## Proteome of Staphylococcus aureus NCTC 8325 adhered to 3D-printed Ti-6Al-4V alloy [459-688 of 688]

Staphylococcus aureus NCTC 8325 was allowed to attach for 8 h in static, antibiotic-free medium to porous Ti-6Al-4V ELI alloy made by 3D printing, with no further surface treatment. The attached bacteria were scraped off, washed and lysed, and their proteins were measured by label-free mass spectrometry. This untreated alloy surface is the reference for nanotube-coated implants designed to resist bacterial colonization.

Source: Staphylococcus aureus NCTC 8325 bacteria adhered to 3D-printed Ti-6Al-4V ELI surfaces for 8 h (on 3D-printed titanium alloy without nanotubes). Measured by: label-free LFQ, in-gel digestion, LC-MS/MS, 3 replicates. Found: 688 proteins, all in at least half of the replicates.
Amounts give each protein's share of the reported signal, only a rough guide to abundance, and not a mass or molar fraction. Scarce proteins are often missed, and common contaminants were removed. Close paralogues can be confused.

459. asd Aspartate-semialdehyde dehydrogenase | 290 ppm
460. SAOUHSC_00849 Probable cysteine desulfurase | 290 ppm
461. sbnB N-((2S)-2-amino-2-carboxyethyl)-L-glutamate dehydrogenase | 290 ppm
462. aroA 3-phosphoshikimate 1-carboxyvinyltransferase | 290 ppm
463. purB Adenylosuccinate lyase | 290 ppm
464. cysS Cysteine--tRNA ligase | 290 ppm
465. secD Multifunctional fusion protein | 290 ppm
466. mtlD Mannitol-1-phosphate 5-dehydrogenase | 280 ppm
467. SAOUHSC_02929 Putative long chain fatty acid-CoA ligase VraA | 280 ppm
468. SAOUHSC_00195 Probable acetyl-CoA acyltransferase | 280 ppm
469. SAOUHSC_02652 Enoyl reductase (ER) domain-containing protein | 270 ppm
470. SAOUHSC_00616 AB hydrolase-1 domain-containing protein | 270 ppm
471. SAOUHSC_02859 3-hydroxy-3-methylglutaryl coenzyme A reductase | 270 ppm
472. SAOUHSC_01884 proline dehydrogenase | 270 ppm
473. SAOUHSC_00774 HD domain-containing protein | 270 ppm
474. SAOUHSC_01214 Ribosome biogenesis GTPase A | 270 ppm
475. SAOUHSC_01729 Uncharacterized protein | 270 ppm, seen in 2 of 3
476. aldH1 4,4'-diaponeurosporen-aldehyde dehydrogenase | 260 ppm
477. accD Acetyl-coenzyme A carboxylase carboxyl transferase subunit beta | 260 ppm
478. ahpF Alkyl hydroperoxide reductase subunit F | 260 ppm
479. plsX Phosphate acyltransferase | 260 ppm
480. secY Protein translocase subunit SecY | 260 ppm, seen in 2 of 3
481. SAOUHSC_02542 Molybdopterin molybdenumtransferase | 250 ppm
482. pyrR Bifunctional protein PyrR | 250 ppm
483. hemB Delta-aminolevulinic acid dehydratase | 250 ppm
484. SAOUHSC_00997 Uncharacterized protein SAOUHSC_00997 | 250 ppm
485. SAOUHSC_01782 Nudix hydrolase domain-containing protein | 250 ppm
486. SAOUHSC_01857 FtsK domain-containing protein | 250 ppm
487. SAOUHSC_01744 Single-stranded-DNA-specific exonuclease RecJ | 250 ppm
488. rpmB Large ribosomal subunit protein bL28 | 240 ppm, seen in 2 of 3
489. rho Transcription termination factor Rho | 240 ppm
490. lysA Diaminopimelate decarboxylase | 240 ppm
491. nusB Transcription antitermination protein NusB | 240 ppm
492. SAOUHSC_02697 Amino acid ABC transporter, ATP-binding protein, putative | 240 ppm
493. saeS Histidine protein kinase SaeS | 240 ppm
494. SAOUHSC_02092 Aminopeptidase PepS, putative | 240 ppm
495. mfd Transcription-repair-coupling factor | 240 ppm
496. murF UDP-N-acetylmuramoyl-tripeptide--D-alanyl-D-alanine ligase | 230 ppm
497. tarL Teichoic acid ribitol-phosphate polymerase TarL | 230 ppm, seen in 2 of 3
498. xpt Xanthine phosphoribosyltransferase | 230 ppm
499. truB tRNA pseudouridine synthase B | 230 ppm
500. dnaA Chromosomal replication initiator protein DnaA | 230 ppm
501. murG UDP-N-acetylglucosamine--N-acetylmuramyl-(pentapeptide) pyrophosphoryl-undecaprenol N-acetylglucosamine transferase | 230 ppm
502. SAOUHSC_02747 YdhG-like domain-containing protein | 230 ppm
503. clfA Clumping factor A | 230 ppm
504. dltD Protein DltD | 230 ppm
505. SAOUHSC_00548 Glycosyl transferase family 1 domain-containing protein | 220 ppm
506. isdB Iron-regulated surface determinant protein B | 220 ppm
507. femX Lipid II:glycine glycyltransferase | 220 ppm
508. SAOUHSC_01975 Calcineurin-like phosphoesterase domain-containing protein | 220 ppm
509. parE DNA topoisomerase 4 subunit B | 210 ppm
510. SAOUHSC_01187 Serine/threonine-protein kinase PrkC | 210 ppm
511. femA Aminoacyltransferase FemA | 210 ppm
512. SAOUHSC_02406 YbbR-like domain-containing protein | 210 ppm
513. accA Acetyl-coenzyme A carboxylase carboxyl transferase subunit alpha | 210 ppm
514. SAOUHSC_01477 Zinc metallopeptidase | 210 ppm, seen in 2 of 3
515. SAOUHSC_00808 DUF5067 domain-containing protein | 210 ppm
516. isdA Iron-regulated surface determinant protein A | 210 ppm
517. SAOUHSC_02549 Molybdenum ABC transporter, periplasmic molybdate-binding protein | 210 ppm
518. SAOUHSC_00369 DNA-binding protein | 200 ppm
519. SAOUHSC_01319 Aspartokinase | 200 ppm
520. rbfA Ribosome-binding factor A | 200 ppm
521. SAOUHSC_01759 Cell shape-determining protein MreC | 200 ppm
522. SAOUHSC_00200 Membrane protein, putative | 200 ppm
523. SAOUHSC_00708 Fructose specific permease, putative | 200 ppm
524. SAOUHSC_00879 Probable cytosol aminopeptidase | 200 ppm
525. SAOUHSC_01055 Inositol monophosphatase family protein, putative | 200 ppm
526. rny Ribonuclease Y | 200 ppm
527. cshB DEAD-box ATP-dependent RNA helicase CshB | 200 ppm
528. SAOUHSC_01496 (d)CMP kinase | 200 ppm
529. SAOUHSC_01365 Uncharacterized protein | 200 ppm
530. SAOUHSC_02133 Nicotinate phosphoribosyltransferase | 200 ppm
531. carB Carbamoyl phosphate synthase large chain | 200 ppm
532. SAOUHSC_02097 YihY/virulence factor BrkB family protein | 190 ppm
533. SAOUHSC_00489 Dihydropteroate synthase | 190 ppm, seen in 2 of 3
534. SAOUHSC_02600 Activator of Hsp90 ATPase homologue 1/2-like C-terminal domain-containing protein | 190 ppm
535. SAOUHSC_02855 LysM domain protein | 190 ppm
536. SAOUHSC_00875 Type II NADH:quinone oxidoreductase | 190 ppm
537. hprK HPr kinase/phosphorylase | 190 ppm
538. SAOUHSC_01091 RNA 2-O ribose methyltransferase substrate binding domain-containing protein | 190 ppm
539. pheS Phenylalanine--tRNA ligase alpha subunit | 190 ppm
540. SAOUHSC_00523 Methyltransferase small domain-containing protein | 190 ppm, seen in 2 of 3
541. SAOUHSC_01338 UPF0154 protein SAOUHSC_01338 | 180 ppm, seen in 2 of 3
542. SAOUHSC_01239 Zinc metalloprotease | 180 ppm
543. SAOUHSC_02121 CamS family sex pheromone protein | 180 ppm
544. era GTPase Era | 180 ppm
545. gpsA Glycerol-3-phosphate dehydrogenase [NAD(P)+] | 180 ppm
546. gmk Guanylate kinase | 180 ppm
547. fmt Methionyl-tRNA formyltransferase | 180 ppm
548. SAOUHSC_00397 site-specific DNA-methyltransferase (adenine-specific) | 180 ppm
549. SAOUHSC_01433 DegV family protein | 180 ppm
550. hisS Histidine--tRNA ligase | 180 ppm
551. SAOUHSC_01846 Putative long chain fatty acid-CoA ligase VraA | 180 ppm
552. mutL DNA mismatch repair protein MutL | 180 ppm
553. SAOUHSC_01255 Peptidase M16 C-terminal domain-containing protein | 180 ppm
554. SAOUHSC_02875 D-lactate dehydrogenase | 180 ppm
555. SAOUHSC_00153 Alpha-keto-acid decarboxylase | 180 ppm
556. SAOUHSC_00508 TRAM domain-containing protein | 180 ppm, seen in 2 of 3
557. ald2 Alanine dehydrogenase 2 | 170 ppm
558. SAOUHSC_01623 Biotin carboxylase | 170 ppm
559. SAOUHSC_02382 DUF393 domain-containing protein | 170 ppm, seen in 2 of 3
560. SAOUHSC_00788 Gluconeogenesis factor | 170 ppm
561. murE UDP-N-acetylmuramoyl-L-alanyl-D-glutamate--L-lysine ligase | 170 ppm
562. SAOUHSC_00926 Oligopeptide ABC transporter, ATP-binding protein, putative | 170 ppm, seen in 2 of 3
563. trmFO Methylenetetrahydrofolate--tRNA-(uracil-5-)-methyltransferase TrmFO | 170 ppm
564. lip2 Lipase 2 | 170 ppm
565. SAOUHSC_01275 Aquaporin family protein | 160 ppm
566. SAOUHSC_01346 Glycine betaine transporter, putative | 160 ppm
567. SAOUHSC_01742 GTP pyrophosphokinase | 160 ppm
568. cvfB Conserved virulence factor B | 160 ppm, seen in 2 of 3
569. fbp Fructose-1,6-bisphosphatase class 3 | 160 ppm
570. mutS DNA mismatch repair protein MutS | 160 ppm
571. groES Co-chaperonin GroES | 160 ppm, seen in 2 of 3
572. aroC Chorismate synthase | 160 ppm
573. SAOUHSC_02301 SigmaB regulation protein RsbU, putative | 160 ppm
574. lepA Elongation factor 4 | 150 ppm
575. gtaB UTP--glucose-1-phosphate uridylyltransferase | 150 ppm, seen in 2 of 3
576. SAOUHSC_01455 Dynamin N-terminal domain-containing protein | 150 ppm
577. SAOUHSC_01652 Penicillin-binding protein 3 | 150 ppm
578. dapB 4-hydroxy-tetrahydrodipicolinate reductase | 150 ppm
579. femB Aminoacyltransferase FemB | 150 ppm
580. SAOUHSC_00362 NDxxF motif lipoprotein | 150 ppm, seen in 2 of 3
581. pepT Peptidase T | 150 ppm
582. SAOUHSC_01282 Glutathione peroxidase | 150 ppm
583. SAOUHSC_01594 NADP-dependent oxidoreductase domain-containing protein | 150 ppm
584. SAOUHSC_01163 Pseudouridine synthase | 150 ppm
585. lipM Octanoyltransferase LipM | 150 ppm, seen in 2 of 3
586. sasF Surface protein F | 140 ppm
587. SAOUHSC_02829 Putative NAD(P)H nitroreductase SAOUHSC_02829 | 140 ppm
588. SAOUHSC_01256 Insulinase family protein | 140 ppm
589. SAOUHSC_01895 Mannosyl-glycoprotein endo-beta-N-acetylglucosamidase-like domain-containing protein | 140 ppm
590. SAOUHSC_01615 DNA repair protein RecN | 140 ppm
591. sbnF 2-[(L-alanin-3-ylcarbamoyl)methyl]-3-(2-aminoethylcarbamoyl)-2-hydroxypropanoate synthase | 140 ppm
592. rnr Ribonuclease R | 140 ppm
593. SAOUHSC_01153 Pyridoxal phosphate homeostasis protein | 140 ppm, seen in 2 of 3
594. metN2 Methionine import ATP-binding protein MetN 2 | 140 ppm
595. SAOUHSC_02297 S1 RNA binding domain protein | 140 ppm
596. murT Lipid II isoglutaminyl synthase (glutamine-hydrolyzing) subunit MurT | 140 ppm
597. smc Chromosome partition protein Smc | 130 ppm
598. SAOUHSC_00501 NupC/NupG family nucleoside CNT transporter | 130 ppm, seen in 2 of 3
599. radA DNA repair protein RadA | 130 ppm
600. ligA DNA ligase | 130 ppm
601. SAOUHSC_01427 Probable CtpA-like serine protease | 130 ppm
602. SAOUHSC_01310 Cardiolipin synthase | 120 ppm
603. SAOUHSC_02579 FAD-binding domain-containing protein | 120 ppm
604. yqeK Bis(5'-nucleosyl)-tetraphosphatase, symmetrical | 120 ppm, seen in 2 of 3
605. drp35 Lactonase drp35 | 120 ppm
606. SAOUHSC_00309 3-beta hydroxysteroid dehydrogenase/isomerase domain-containing protein | 120 ppm
607. SAOUHSC_02626 Uncharacterized protein | 120 ppm, seen in 2 of 3
608. SAOUHSC_02575 DUF4870 domain-containing protein | 120 ppm
609. topA DNA topoisomerase 1 | 120 ppm
610. isaA Probable transglycosylase IsaA | 120 ppm, seen in 2 of 3
611. SAOUHSC_01061 Uncharacterized protein | 110 ppm, seen in 2 of 3
612. SAOUHSC_01265 TIGR00282 family metallophosphoesterase | 110 ppm, seen in 2 of 3
613. SAOUHSC_01673 PhoH-like protein | 110 ppm
614. SAOUHSC_02282 Acetolactate synthase | 110 ppm
615. SAOUHSC_00652 Iron compound ABC transporter, ATP-binding protein | 110 ppm, seen in 2 of 3
616. SAOUHSC_02445 Zinc-type alcohol dehydrogenase-like protein | 110 ppm, seen in 2 of 3
617. glcB PTS system glucoside-specific EIICBA component | 110 ppm, seen in 2 of 3
618. SAOUHSC_00015 Cyclic-di-AMP phosphodiesterase | 110 ppm
619. SAOUHSC_02627 Alpha/beta hydrolase fold-3 domain-containing protein | 100 ppm
620. SAOUHSC_00198 Putative long chain fatty acid-CoA ligase VraA | 100 ppm
621. SAOUHSC_01874 Rhodanese domain-containing protein | 100 ppm, seen in 2 of 3
622. SAOUHSC_01050 DUF4064 domain-containing protein | 100 ppm
623. prfC Peptide chain release factor 3 | 99 ppm
624. SAOUHSC_00435 Glutamate synthase, large subunit, putative | 98 ppm
625. SAOUHSC_00729 ABC transporter, ATP-binding protein | 97 ppm
626. pth Peptidyl-tRNA hydrolase | 96 ppm, seen in 2 of 3
627. SAOUHSC_00049 DNA2/NAM7 helicase-like C-terminal domain-containing protein | 96 ppm
628. SAOUHSC_00958 Serine protease HtrA-like | 95 ppm
629. SAOUHSC_01460 THUMP domain-containing protein | 93 ppm
630. SAOUHSC_00866 D-isomer specific 2-hydroxyacid dehydrogenase, NAD binding domain protein | 93 ppm, seen in 2 of 3
631. SAOUHSC_02802 Fibronectin binding protein B, putative | 92 ppm, seen in 2 of 3
632. spx Global transcriptional regulator Spx | 92 ppm, seen in 2 of 3
633. sepF Cell division protein SepF | 89 ppm, seen in 2 of 3
634. tgt Queuine tRNA-ribosyltransferase | 89 ppm, seen in 2 of 3
635. sspP Staphopain A | 86 ppm
636. SAOUHSC_01051 DUF4064 domain-containing protein | 85 ppm, seen in 2 of 3
637. SAOUHSC_01873 LPXTG-anchored repetitive surface protein SasC | 82 ppm, seen in 2 of 3
638. mnmG tRNA uridine 5-carboxymethylaminomethyl modification enzyme MnmG | 82 ppm
639. tcaA Membrane-associated protein TcaA | 81 ppm
640. alr1 Alanine racemase 1 | 80 ppm
641. prfA Peptide chain release factor 1 | 80 ppm
642. SAOUHSC_00732 Probable ergothioneine transporter EgtUBC | 80 ppm
643. tarJ' Ribulose-5-phosphate reductase 2 | 79 ppm, seen in 2 of 3
644. copA Copper-exporting P-type ATPase | 78 ppm
645. rqcH Rqc2 homolog RqcH | 75 ppm, seen in 2 of 3
646. coaBC Coenzyme A biosynthesis bifunctional protein CoaBC | 75 ppm, seen in 2 of 3
647. SAOUHSC_02152 ABC transporter, ATP-binding protein, putative | 74 ppm, seen in 2 of 3
648. SAOUHSC_00535 Uncharacterized epimerase/dehydratase SAOUHSC_00535 | 74 ppm, seen in 2 of 3
649. SAOUHSC_00162 Type I restriction enzyme endonuclease subunit | 72 ppm
650. SAOUHSC_01184 16S rRNA (cytosine(967)-C(5))-methyltransferase | 71 ppm
651. pcrA ATP-dependent DNA helicase PcrA | 71 ppm
652. lyrA Lysostaphin resistance protein A | 70 ppm, seen in 2 of 3
653. SAOUHSC_02525 Efflux RND transporter permease subunit | 70 ppm
654. SAOUHSC_02690 ZinT domain-containing protein | 69 ppm, seen in 2 of 3
655. SAOUHSC_01727 cysteine desulfurase | 69 ppm, seen in 2 of 3
656. SAOUHSC_01791 Primosomal protein DnaI | 68 ppm, seen in 2 of 3
657. SAOUHSC_02830 D-lactate dehydrogenase | 67 ppm, seen in 2 of 3
658. SAOUHSC_02753 Membrane protein, putative | 67 ppm, seen in 2 of 3
659. kdpD Sensor histidine kinase KdpD | 66 ppm, seen in 2 of 3
660. addA ATP-dependent helicase/nuclease subunit A | 63 ppm
661. SAOUHSC_00442 DNA-directed DNA polymerase | 63 ppm
662. nfo Probable endonuclease 4 | 61 ppm, seen in 2 of 3
663. SAOUHSC_00707 Tagatose-6-phosphate kinase | 60 ppm, seen in 2 of 3
664. SAOUHSC_00925 ABC transporter domain-containing protein | 59 ppm, seen in 2 of 3
665. SAOUHSC_02909 Dihydroorotate dehydrogenase (quinone) | 58 ppm, seen in 2 of 3
666. SAOUHSC_00776 Excinuclease ABC, B subunit | 57 ppm
667. SAOUHSC_02330 Hydroxymethylpyrimidine/phosphomethylpyrimidine kinase | 57 ppm, seen in 2 of 3
668. SAOUHSC_01253 FtsK domain-containing protein | 53 ppm, seen in 2 of 3
669. SAOUHSC_00756 Glycerate kinase | 51 ppm, seen in 2 of 3
670. sfnaD D-ornithine--citrate ligase | 49 ppm
671. purL Phosphoribosylformylglycinamidine synthase subunit PurL | 48 ppm
672. SAOUHSC_00253 Uncharacterized protein | 47 ppm, seen in 2 of 3
673. SAOUHSC_00779 UvrABC system protein B | 47 ppm
674. pyrC Dihydroorotase | 45 ppm
675. SAOUHSC_02760 Glutamate synthase alpha subunit, putative | 45 ppm, seen in 2 of 3
676. SAOUHSC_00025 Gram-positive cocci surface proteins LPxTG domain-containing protein | 44 ppm
677. walK Sensor protein kinase WalK | 44 ppm
678. ftsY Signal recognition particle receptor FtsY | 41 ppm, seen in 2 of 3
679. mutS2 Endonuclease MutS2 | 37 ppm
680. purH Bifunctional purine biosynthesis protein PurH | 33 ppm
681. hemC Porphobilinogen deaminase | 32 ppm, seen in 2 of 3
682. mcsB Protein-arginine kinase | 31 ppm, seen in 2 of 3
683. SAOUHSC_02268 Sucrose-6-phosphate hydrolase | 31 ppm, seen in 2 of 3
684. purD Phosphoribosylamine--glycine ligase | 30 ppm, seen in 2 of 3
685. SAOUHSC_01145 Penicillin-binding protein 1 | 28 ppm, seen in 2 of 3
686. SAOUHSC_02191 Phage major capsid protein, HK97 family | 22 ppm, seen in 2 of 3
687. pyrB Aspartate carbamoyltransferase catalytic subunit | 19 ppm, seen in 2 of 3
688. SAOUHSC_00022 Regulatory protein YycH domain-containing protein | 10 ppm, seen in 2 of 3